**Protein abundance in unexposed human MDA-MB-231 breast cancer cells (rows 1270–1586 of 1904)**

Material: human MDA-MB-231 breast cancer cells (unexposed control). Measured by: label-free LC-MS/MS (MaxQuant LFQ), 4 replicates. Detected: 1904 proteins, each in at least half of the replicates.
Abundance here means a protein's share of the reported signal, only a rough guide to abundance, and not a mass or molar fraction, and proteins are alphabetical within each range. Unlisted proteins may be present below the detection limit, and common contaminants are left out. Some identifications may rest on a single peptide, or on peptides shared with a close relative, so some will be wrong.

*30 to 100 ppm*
ABHD14B
ACACA
ACOT9
ADI1
ADPRS
AHNAK2
ALDH18A1
ALDH1B1
ALDOC
AP2S1
ARHGEF18
ARHGEF2
ARL1
ATP1B1
B4DVJ0, Glucose-6-phosphate isomerase
BAX
BLVRB
BSG
C12orf57
CCDC6
CIAPIN1
COPG2
COPS8
CRYZ
DDX18
DDX19A
DECR1
DLAT
DPP9
DRAP1
EGFR
EIF2AK2
EIF3K
ELAC2
ESD
ESYT1
ETFA
EXOSC4
FERMT2
FLOT2
GALK1
GGCT
GLB1
GMPR2
GNPDA1
GRPEL1
GTF2F1
HEBP2
HERC4
HEXIM1
HNRNPLL
HP1BP3
HTATSF1
HYI
IFIT2
IGFBP7
KLC2
KRI1
KTN1
LIPA
LMAN1
LPP
LYPLA2
MAN2B1
MARCKSL1
MCM5
MCMBP
MPST
MYBBP1A
NAE1
NCEH1
NDRG3
NHP2
NLE1
NOP2
NOP56
NRP1
NT5C2
NUDCD2
NUDCD3
NUP107
NUP43
NUP88
OPTN
PAPOLA
PDE12
PFDN4
PKN1
PMPCB
PNN
PPP1R18
PPP4R1
PPP6R3
PPT1
PRKACA
PSMB10
PSMD10
PSMF1
PSPH
PTK2
PTPN12
PTPN23
QDPR
RAB5A
RAP1GDS1
RAVER1
RELA
RPRD1B
RPS27L
RRM2
SART1
SEC16A
SEC24B
SHMT1
SLIRP
SMCHD1
SNW1
SNX2
SPCS3
SRP19
SYMPK
TBC1D2
TBC1D4
TBL3
TIMP3
TIPRL
TJP1
TMED2
TMED9
TNPO2
TOP1
TPD52
TSR1
TUBB3
UBA2
UBE2K
UBE2L3/UBE2L5
UBE2M
USP39
UTRN
VAC14
VPS26A
ZC3HAV1
ZFR

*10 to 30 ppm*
ABCD3
ACBD3
ACP1
ACT
ACY1
ADD1
AK4
AK6
AKR1D1
APIP
ARGLU1
ARTS-1
ATG3
ATP2B1/ATP2B4
ATP6V1H
C11orf98
CD58
CEP43
CHMP4A
CHMP5
CHTOP
CLIC3
CNP
COPS7A
COX17
CPSF1
CRK
CSK
CTNNA2
CTNND1
CTSZ
CUL5
CZIB
DBI
DCPS
DCTD
DCUN1D1
DDOST
DHFR
DIABLO
DKFZp686A03134
DLG1
DLST
DNMBP
DOCK7
EIPR1
EPB41L2
EPS15
ERAP1
ERC1/ERC2
EXOC8
FAF1
FAH
FAM107B
FHL2
FKBP8
GALM
GAPVD1
GBP1
GFUS
GLS
GNE
GSR
GTPBP4
H1-10
H3-7
HADHB
HAGH
HSD17B12
HSPA13
IFI35
IFIT5
INF2
IRGQ
KPNA1
KPNA4
LAMP1
LAMTOR1
LRBA
LRRFIP2
LSM2
LSM3
LUZP1
MCM2
MTA2
MTX2
NEDD4L
NENF
NFKB1
NOL11
NOP58
NOSIP
NRBP1
NUP35
OARD1
OGA
OGT
OPA1
OSBPL10
PAXX
PDCD10
PDHA1
PES1
PGRMC1
PHPT1
PLCB3
PLOD2
PMVK
PNPO
PPCS
PPP2R1B
PPP2R2A
PPP4C
PQBP1
PRNP
PRPF31
PRPSAP2
QNG1
QRICH1
RAB10
RAB18
RAB21
RAB2A/RAB2B
RAB8A
RABGGTA
RAI14
RANBP9
RBM10
RBM4/RBM4B
RBMS1
RIPK1
RNF114
RPN2
RRM1
RRP12
RRS1
SAAL1
SAMHD1
SART3
SCAMP3
SDHB
SEPHS1
SEPTIN10
SFXN1
SLAIN2
SMARCE1
SMNDC1
SNRNP40
SORD
SPAG9
SSU72
STXBP2
SUCLG1
SUCLG2
SUMO1P1/SUMO1
TECR
TIMM8A
TMX1
TOLLIP
TOMM40
TOR1AIP1
TRAP1
TRIP13
TTC38
UBE2L5/UBE2L3
UCHL5
USP10
VPS37B
VPS4A
WBP11
WDR5
WDR82
YTHDC1